Title: Adult Eurasian common shrew liver in summer compared with spring

Liver from adult Eurasian common shrews (Sorex araneus) caught in June was compared with liver from adults caught in April of the same year. Over this period shrews enter the breeding season and regrow body mass after winter. Proteins were identified by shotgun mass spectrometry against the shrew genome annotation.

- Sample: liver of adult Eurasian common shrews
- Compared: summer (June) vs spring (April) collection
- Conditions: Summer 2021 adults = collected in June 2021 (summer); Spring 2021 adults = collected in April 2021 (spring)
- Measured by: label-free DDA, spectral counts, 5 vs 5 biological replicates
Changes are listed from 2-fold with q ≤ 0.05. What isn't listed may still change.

Of 1632 proteins compared, 1 was higher and none lower in “Summer 2021 adults” than in “Spring 2021 adults”.

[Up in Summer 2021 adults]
gene or accession,name,factor,replicates agreeing
XP_054974128.1,alpha-2-macroglobulin,18×,5/5

Alpha-2-macroglobulin stands out as much higher in summer. It is a broad-spectrum protease inhibitor that hepatocytes secrete into plasma and, in some rodents, an acute-phase protein. Because it circulates in blood, differences in blood content of the tissue could contribute.